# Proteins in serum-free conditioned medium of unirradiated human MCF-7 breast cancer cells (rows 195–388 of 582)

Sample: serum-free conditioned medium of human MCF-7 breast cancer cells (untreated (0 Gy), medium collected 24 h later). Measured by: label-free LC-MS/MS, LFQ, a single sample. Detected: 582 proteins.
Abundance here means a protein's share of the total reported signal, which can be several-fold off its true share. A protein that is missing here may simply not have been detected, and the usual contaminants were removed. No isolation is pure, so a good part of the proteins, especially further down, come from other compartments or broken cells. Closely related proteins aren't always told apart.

| rank | gene | name | amount (%) | annotated in |
| --- | --- | --- | --- | --- |
| 195 | VCL | Vinculin | 0.071 | cell membrane and cell junction |
| 196 | AIMP1 | Aminoacyl tRNA synthase complex-interacting multifunctional protein 1 | 0.07 | nucleus and cytoplasm |
| 197 | HSPA5 | Endoplasmic reticulum chaperone BiP | 0.07 | endoplasmic reticulum and melanosome |
| 198 | OTUB1 | Ubiquitin thioesterase OTUB1 | 0.069 | cytoplasm |
| 199 | EIF4A1/EIF4A2 | Eukaryotic initiation factor 4A-I | 0.068 | cytoplasm and perinuclear region |
| 200 | FUS | RNA-binding protein FUS | 0.068 | nucleus |
| 201 | C1QBP | Complement component 1 Q subcomponent-binding protein, mitochondrial | 0.068 | mitochondrion and nucleus |
| 202 | LMAN2 | Vesicular integral-membrane protein VIP36 | 0.068 | endoplasmic reticulum and Golgi |
| 203 | ACLY | ATP-citrate synthase | 0.068 | cytoplasm and cytosol |
| 204 | KARS1 | Lysine--tRNA ligase | 0.067 | cytoplasm and cytosol |
| 205 | RAD23B | UV excision repair protein RAD23 homolog B | 0.067 | nucleus and cytoplasm |
| 206 | EEF1B2 | Elongation factor 1-beta | 0.067 |  |
| 207 | NPEPL1 | Probable aminopeptidase NPEPL1 | 0.067 |  |
| 208 | IFT25 | Intraflagellar transport protein 25 homolog | 0.066 | cell projection and cilium |
| 209 | RNPEP | Aminopeptidase B | 0.065 | secreted |
| 210 | NAGLU | Alpha-N-acetylglucosaminidase | 0.065 | lysosome |
| 211 | YWHAQ | 14-3-3 protein theta | 0.065 | cytoplasm |
| 212 | CNBP | CCHC-type zinc finger nucleic acid binding protein | 0.064 | nucleus and cytoplasm |
| 213 | HSP90AB1 | Heat shock protein HSP 90-beta | 0.064 | cytoplasm and melanosome |
| 214 | WARS1 | Tryptophan--tRNA ligase, cytoplasmic | 0.064 | cytoplasm |
| 215 | UFC1 | Ubiquitin-fold modifier-conjugating enzyme 1 | 0.064 |  |
| 216 | TALDO1 | Transaldolase | 0.064 | nucleus and cytoplasm |
| 217 | PCBD1 | Pterin-4-alpha-carbinolamine dehydratase | 0.064 | cytoplasm and nucleus |
| 218 | EEF1G | Elongation factor 1-gamma | 0.062 |  |
| 219 | SH3BGRL3 | SH3 domain-binding glutamic acid-rich-like protein 3 | 0.061 | cytoplasm and cytosol |
| 220 | DDR1 | Epithelial discoidin domain-containing receptor 1 | 0.061 | cell membrane and secreted |
| 221 | PSME1 | Proteasome activator complex subunit 1 | 0.061 |  |
| 222 | HNRNPA1/HNRNPA1L2/HNRNPA1L3 | Heterogeneous nuclear ribonucleoprotein A1 | 0.061 | nucleus and cytoplasm |
| 223 | CBS | Cystathionine beta-synthase | 0.061 | cytoplasm and nucleus |
| 224 | CNDP2 | Cytosolic non-specific dipeptidase | 0.06 | cytoplasm |
| 225 | CBX3 | Chromobox protein homolog 3 | 0.059 | nucleus |
| 226 | CLIC4 | Chloride intracellular channel protein 4 | 0.059 | cytoplasm and cytoskeleton |
| 227 | CDH1 | Cadherin-1 | 0.059 | cell junction and adherens junction |
| 228 | RAN | GTP-binding nuclear protein Ran | 0.059 | nucleus and cytoplasm |
| 229 | DSG2 | Desmoglein-2 | 0.058 | cell membrane and cell junction |
| 230 | VAPB | Vesicle-associated membrane protein-associated protein B/C | 0.058 | endoplasmic reticulum |
| 231 | MAPRE1 | Microtubule-associated protein RP/EB family member 1 | 0.058 | cytoplasm and cytoskeleton |
| 232 | FLNB | Filamin-B | 0.057 | cytoplasm and cell cortex |
| 233 | NUDT1 | Oxidized purine nucleoside triphosphate hydrolase | 0.057 | cytoplasm and cytosol |
| 234 | EPPK1 | Epiplakin | 0.057 | cytoplasm and cytoskeleton |
| 235 | PFAS | Phosphoribosylformylglycinamidine synthase | 0.055 | cytoplasm |
| 236 | NLN | Neurolysin, mitochondrial | 0.055 | mitochondrion and cytoplasm |
| 237 | GSTO1 | Glutathione S-transferase omega-1 | 0.055 | cytoplasm and cytosol |
| 238 | MYL6 | Myosin light polypeptide 6 | 0.055 |  |
| 239 | ALDH9A1 | 4-trimethylaminobutyraldehyde dehydrogenase | 0.054 | cytoplasm and cytosol |
| 240 | FKBP4 | Peptidyl-prolyl cis-trans isomerase FKBP4 | 0.054 | cytoplasm and cytosol |
| 241 | H2AX/H2AC18/H2AC11/… | Histone H2AX | 0.054 | nucleus and chromosome |
| 242 | PAICS | Bifunctional phosphoribosylaminoimidazole carboxylase/phosphoribosylaminoimidazole succinocarboxamide synthetase | 0.054 |  |
| 243 | CYCS | Cytochrome c | 0.054 | mitochondrion |
| 244 | MAGOHB/MAGOH | Protein mago nashi homolog 2 | 0.053 | nucleus |
| 245 | CMPK1 | UMP-CMP kinase | 0.053 | nucleus and cytoplasm |
| 246 | PPIL3 | Peptidyl-prolyl cis-trans isomerase-like 3 | 0.053 |  |
| 247 | DSTN | Destrin | 0.053 |  |
| 248 | CLU | Clusterin | 0.053 | secreted and cytoplasm |
| 249 | DYNC1LI2 | Cytoplasmic dynein 1 light intermediate chain 2 | 0.052 | cytoplasm and cytoskeleton |
| 250 | COX17 | Cytochrome c oxidase copper chaperone | 0.052 | mitochondrion and cytoplasm |
| 251 | VASN | Vasorin | 0.052 | membrane and secreted |
| 252 | ADH5 | Alcohol dehydrogenase class-3 | 0.052 | cytoplasm |
| 253 | CRK | Adapter molecule crk | 0.051 | cytoplasm and cell membrane |
| 254 | DDX39A/DDX39B | ATP-dependent RNA helicase DDX39A | 0.051 | nucleus and cytoplasm |
| 255 | PPT1 | Palmitoyl-protein thioesterase 1 | 0.051 | lysosome and secreted |
| 256 | PRDX6 | Peroxiredoxin-6 | 0.051 | cytoplasm and lysosome |
| 257 | H4C1 | Histone H4 | 0.051 | nucleus and chromosome |
| 258 | GNPDA1/GNPDA2 | Glucosamine-6-phosphate deaminase 1 | 0.05 | cytoplasm |
| 259 | CANT1 | Soluble calcium-activated nucleotidase 1 | 0.05 | endoplasmic reticulum and Golgi |
| 260 | APEH | Acylamino-acid-releasing enzyme | 0.05 | cytoplasm |
| 261 | VPS26A | Vacuolar protein sorting-associated protein 26A | 0.05 | cytoplasm and endosome membrane |
| 262 | ATP5F1B | ATP synthase F(1) complex subunit beta, mitochondrial | 0.049 | mitochondrion |
| 263 | GCLC | Glutamate--cysteine ligase catalytic subunit | 0.049 |  |
| 264 | RBM3 | RNA-binding protein 3 | 0.049 | nucleus and cytoplasm |
| 265 | LSR | Lipolysis-stimulated lipoprotein receptor | 0.048 | cell membrane and cell junction |
| 266 | PPP1R14B | Protein phosphatase 1 regulatory subunit 14B | 0.048 | cytoplasm |
| 267 | MYH9 | Myosin-9 | 0.048 | cytoplasm and cytoskeleton |
| 268 | NIF3L1 | NIF3-like protein 1 | 0.048 | cytoplasm and nucleus |
| 269 | BASP1 | Brain acid soluble protein 1 | 0.048 | cell membrane and cell projection |
| 270 | THOP1 | Thimet oligopeptidase | 0.048 | cytoplasm |
| 271 | CLTC | Clathrin heavy chain 1 | 0.048 | cytoplasmic vesicle membrane and membrane |
| 272 | PGM2 | Phosphopentomutase | 0.048 | cytoplasm and cytosol |
| 273 | CRABP2 | Cellular retinoic acid-binding protein 2 | 0.048 | cytoplasm and endoplasmic reticulum |
| 274 | CNPY2 | Protein canopy homolog 2 | 0.048 | endoplasmic reticulum |
| 275 | ME1 | NADP-dependent malic enzyme | 0.047 | cytoplasm |
| 276 | PSPH | Phosphoserine phosphatase | 0.047 | cytoplasm and cytosol |
| 277 | GNB2/GNB4/GNB1/… | Guanine nucleotide-binding protein G(I)/G(S)/G(T) subunit beta-2 | 0.047 | cytoplasm and perinuclear region |
| 278 | DDAH2 | Putative hydrolase DDAH2 | 0.047 | cytoplasm and mitochondrion |
| 279 | MAT2B | Methionine adenosyltransferase 2 subunit beta | 0.046 |  |
| 280 | EFNA1 | Ephrin-A1 | 0.046 | cell membrane and secreted |
| 281 | SERBP1 | SERPINE1 mRNA-binding protein 1 | 0.046 | cytoplasm and nucleus |
| 282 | PAFAH1B3 | Platelet-activating factor acetylhydrolase IB subunit alpha1 | 0.046 | cytoplasm |
| 283 | PTPRK | Receptor-type tyrosine-protein phosphatase kappa | 0.046 | cell junction and adherens junction |
| 284 | LGALS3BP | Galectin-3-binding protein | 0.046 | secreted and extracellular space |
| 285 | TAX1BP3 | Tax1-binding protein 3 | 0.045 | cytoplasm and nucleus |
| 286 | PFDN4 | Prefoldin subunit 4 | 0.045 | nucleus and cytoplasm |
| 287 | FDPS | Farnesyl pyrophosphate synthase | 0.045 | cytoplasm |
| 288 | RAB14 | Ras-related protein Rab-14 | 0.044 | recycling endosome and early endosome membrane |
| 289 | DDX6 | Probable ATP-dependent RNA helicase DDX6 | 0.044 | cytoplasm and p-body |
| 290 | WDR5 | WD repeat-containing protein 5 | 0.044 | nucleus |
| 291 | GRB2 | Growth factor receptor-bound protein 2 | 0.044 | nucleus and cytoplasm |
| 292 | LGALS1 | Galectin-1 | 0.044 | secreted and extracellular space |
| 293 | CRKL | Crk-like protein | 0.043 |  |
| 294 | PGP | Glycerol-3-phosphate phosphatase | 0.043 |  |
| 295 | TAGLN2 | Transgelin-2 | 0.043 |  |
| 296 | EEF1A2 | Elongation factor 1-alpha 2 | 0.043 | endoplasmic reticulum |
| 297 | PABPC1/PABPC3 | Polyadenylate-binding protein 1 | 0.043 | cytoplasm and stress granule |
| 298 | AARS1 | Alanine--tRNA ligase, cytoplasmic | 0.042 | cytoplasm and nucleus |
| 299 | CHORDC1 | Cysteine and histidine-rich domain-containing protein 1 | 0.042 |  |
| 300 | ATIC | Bifunctional purine biosynthesis protein ATIC | 0.042 | cytoplasm and cytosol |
| 301 | OLA1 | Obg-like ATPase 1 | 0.042 | cytoplasm and nucleus |
| 302 | YWHAH | 14-3-3 protein eta | 0.041 |  |
| 303 | CSRP1 | Cysteine and glycine-rich protein 1 | 0.041 | nucleus |
| 304 | CAPRIN1 | Caprin-1 | 0.041 | cytoplasm and cytoplasmic ribonucleoprotein granule |
| 305 | YBX1 | Y-box-binding protein 1 | 0.041 | cytoplasm and nucleus |
| 306 | HPDL | 4-hydroxyphenylpyruvate dioxygenase-like protein | 0.041 | mitochondrion |
| 307 | VAPA | Vesicle-associated membrane protein-associated protein A | 0.041 | endoplasmic reticulum and cell membrane |
| 308 | ACTN1 | Alpha-actinin-1 | 0.04 | cytoplasm and cytoskeleton |
| 309 | RNH1 | Ribonuclease inhibitor | 0.04 | cytoplasm and nucleus |
| 310 | EIF4B | Eukaryotic translation initiation factor 4B | 0.04 |  |
| 311 | PPP2CA/PPP2CB | Serine/threonine-protein phosphatase 2A catalytic subunit alpha isoform | 0.039 | cytoplasm and nucleus |
| 312 | NR2C2AP | Nuclear receptor 2C2-associated protein | 0.039 | nucleus |
| 313 | RAB5C/RAB5A/RAB5B | Ras-related protein Rab-5C | 0.039 | cell membrane and early endosome membrane |
| 314 | TTN | Titin | 0.039 | cytoplasm and nucleus |
| 315 | LMNA | Prelamin-A/C | 0.039 | nucleus and nucleoplasm |
| 316 | BCAM | Basal cell adhesion molecule | 0.039 | cell membrane |
| 317 | CTSA | Lysosomal protective protein | 0.039 | lysosome |
| 318 | TWF1 | Twinfilin-1 | 0.039 | cytoplasm and cytoskeleton |
| 319 | EPCAM | Epithelial cell adhesion molecule | 0.038 | lateral cell membrane and cell junction |
| 320 | CD44 | CD44 antigen | 0.037 | cell membrane and cell projection |
| 321 | PCNA | Proliferating cell nuclear antigen | 0.037 | nucleus |
| 322 | ANXA2/ANXA2P2 | Annexin A2 | 0.037 | secreted and extracellular space |
| 323 | LAP3 | Cytosol aminopeptidase | 0.037 | cytoplasm |
| 324 | RACK1 | Small ribosomal subunit protein RACK1 | 0.036 | cell membrane and cytoplasm |
| 325 | LAMC1 | Laminin subunit gamma-1 | 0.036 | secreted and extracellular space |
| 326 | RSU1 | Ras suppressor protein 1 | 0.035 |  |
| 327 | AK2 | Adenylate kinase 2, mitochondrial | 0.035 | mitochondrion |
| 328 | CCT8 | T-complex protein 1 subunit theta | 0.035 | cytoplasm and cytoskeleton |
| 329 | IDI1 | Isopentenyl-diphosphate Delta-isomerase 1 | 0.035 | peroxisome |
| 330 | NUTF2 | Nuclear transport factor 2 | 0.035 | cytoplasm and cytosol |
| 331 | LCP1 | Plastin-2 | 0.035 | cytoplasm and cytoskeleton |
| 332 | F11R | Junctional adhesion molecule A | 0.034 | cell junction and tight junction |
| 333 | FKBP3 | Peptidyl-prolyl cis-trans isomerase FKBP3 | 0.034 | nucleus |
| 334 | SPINT1 | Kunitz-type protease inhibitor 1 | 0.034 | secreted and cytoplasm |
| 335 | PPIF | Peptidyl-prolyl cis-trans isomerase F, mitochondrial | 0.034 | mitochondrion |
| 336 | CTSC | Dipeptidyl peptidase 1 | 0.034 | lysosome |
| 337 | EDF1 | Endothelial differentiation-related factor 1 | 0.033 | cytoplasm and nucleus |
| 338 | FUCA1 | Tissue alpha-L-fucosidase | 0.033 | lysosome |
| 339 | UGP2 | UTP--glucose-1-phosphate uridylyltransferase | 0.033 | cytoplasm |
| 340 | PCBP1 | Poly(rC)-binding protein 1 | 0.032 | nucleus and cytoplasm |
| 341 | DYNLL2/DYNLL1 | Dynein light chain 2, cytoplasmic | 0.032 | cytoplasm and cytoskeleton |
| 342 | RAB21 | Ras-related protein Rab-21 | 0.032 | endoplasmic reticulum and Golgi |
| 343 | SLC3A2 | Amino acid transporter heavy chain SLC3A2 | 0.032 | apical cell membrane and cell membrane |
| 344 | S100A16 | Protein S100-A16 | 0.032 | nucleus and nucleolus |
| 345 | NCAM2 | Neural cell adhesion molecule 2 | 0.032 | cell membrane |
| 346 | IGFBP2 | Insulin-like growth factor-binding protein 2 | 0.031 | secreted |
| 347 | PKIB | cAMP-dependent protein kinase inhibitor beta | 0.031 |  |
| 348 | POLR2H | DNA-directed RNA polymerases I, II, and III subunit RPABC3 | 0.031 | nucleus and nucleolus |
| 349 | IQGAP1 | Ras GTPase-activating-like protein IQGAP1 | 0.031 | cell membrane and nucleus |
| 350 | YTHDF2/YTHDF1 | YTH domain-containing family protein 2 | 0.031 | cytoplasm and cytosol |
| 351 | TXNL1 | Thioredoxin-like protein 1 | 0.03 | cytoplasm and nucleus |
| 352 | H1-5 | Histone H1.5 | 0.03 | nucleus and chromosome |
| 353 | UBE2A | Ubiquitin-conjugating enzyme E2 A | 0.03 | late endosome and lysosome |
| 354 | BPNT1 | 3'(2'),5'-bisphosphate nucleotidase 1 | 0.03 |  |
| 355 | EWSR1 | RNA-binding protein EWS | 0.03 | nucleus and cytoplasm |
| 356 | ELOB | Elongin-B | 0.03 | nucleus |
| 357 | ARPC1B | Actin-related protein 2/3 complex subunit 1B | 0.03 | cytoplasm and cytoskeleton |
| 358 | PLIN3 | Perilipin-3 | 0.03 | lipid droplet and endosome membrane |
| 359 | RANBP1 | Ran-specific GTPase-activating protein | 0.029 |  |
| 360 | CS | Citrate synthase, mitochondrial | 0.029 | mitochondrion |
| 361 | CSTF1 | Cleavage stimulation factor subunit 1 | 0.029 | nucleus |
| 362 | NAXE | NAD(P)H-hydrate epimerase | 0.029 | mitochondrion and secreted |
| 363 | PLPBP | Pyridoxal phosphate homeostasis protein | 0.029 |  |
| 364 | MDK | Midkine | 0.029 | secreted |
| 365 | CSDE1 | Cold shock domain-containing protein E1 | 0.029 | cytoplasm and stress granule |
| 366 | CRYZ | Quinone oxidoreductase | 0.029 | cytoplasm |
| 367 | PA2G4 | Proliferation-associated protein 2G4 | 0.029 | cytoplasm and nucleus |
| 368 | RPS12 | Small ribosomal subunit protein eS12 | 0.029 | cytoplasm and nucleus |
| 369 | COA4 | Cytochrome c oxidase assembly factor 4 homolog, mitochondrial | 0.029 | mitochondrion |
| 370 | STARD10 | START domain-containing protein 10 | 0.028 | cell projection and cilium |
| 371 | COTL1 | Coactosin-like protein | 0.028 | cytoplasm and cytoskeleton |
| 372 | COPG1 | Coatomer subunit gamma-1 | 0.028 | cytoplasm and Golgi |
| 373 | COX6B1 | Cytochrome c oxidase subunit 6B1 | 0.028 | mitochondrion |
| 374 | CARHSP1 | Calcium-regulated heat-stable protein 1 | 0.027 | cytoplasm and p-body |
| 375 | NPEPPS | Puromycin-sensitive aminopeptidase | 0.027 | cytoplasm and cytosol |
| 376 | FAH | Fumarylacetoacetase | 0.027 |  |
| 377 | ASS1 | Argininosuccinate synthase | 0.027 | cytoplasm and cytosol |
| 378 | RUVBL2 | RuvB-like 2 | 0.027 | nucleus and nucleoplasm |
| 379 | ZNF706 | Zinc finger protein 706 | 0.027 | cytoplasm and nucleus |
| 380 | HNRNPH1/HNRNPH2 | Heterogeneous nuclear ribonucleoprotein H | 0.027 | nucleus and nucleoplasm |
| 381 | NUDT5 | ADP-sugar pyrophosphatase | 0.027 | nucleus |
| 382 | NT5DC1 | 5'-nucleotidase domain-containing protein 1 | 0.027 |  |
| 383 | HEBP2 | Heme-binding protein 2 | 0.027 | cytoplasm and mitochondrion |
| 384 | DDAH1 | N(G),N(G)-dimethylarginine dimethylaminohydrolase 1 | 0.026 |  |
| 385 | CORO1C | Coronin-1C | 0.026 | cell membrane and cell projection |
| 386 | RPS3 | Small ribosomal subunit protein uS3 | 0.026 | cytoplasm and nucleus |
| 387 | PYCARD | Apoptosis-associated speck-like protein containing a CARD | 0.025 | cytoplasm and inflammasome |
| 388 | CIRBP | Cold-inducible RNA-binding protein | 0.025 | nucleus and nucleoplasm |